**Os04g0685300 OSJNBa0088H09.15 protein in Oryza sativa**

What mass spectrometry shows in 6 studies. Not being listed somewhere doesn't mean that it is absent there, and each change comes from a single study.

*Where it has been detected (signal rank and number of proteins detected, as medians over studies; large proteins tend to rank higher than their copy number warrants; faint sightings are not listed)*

* seed [no. 1100 of 6000 (1 study)]
* seedling [no. 1800 of 4200 (1 study)]
* leaf [no. 3100 of 7700 (4 studies, 1500 to 4800)]

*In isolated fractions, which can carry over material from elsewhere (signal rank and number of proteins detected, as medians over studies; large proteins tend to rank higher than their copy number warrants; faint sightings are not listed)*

* shoot, extracellular vesicles [no. 110 of 3900 (1 study)]
* shoot, extracellular vesicles (Oryza sativa with Rhizoctonia solani) [no. 150 of 3300 (1 study)]

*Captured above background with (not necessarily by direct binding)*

* pull-downs from native extracts of 2-week-old rice seedlings; pull-down from GPX1-overexpressing line vs wild type: 3.4-fold (n=3)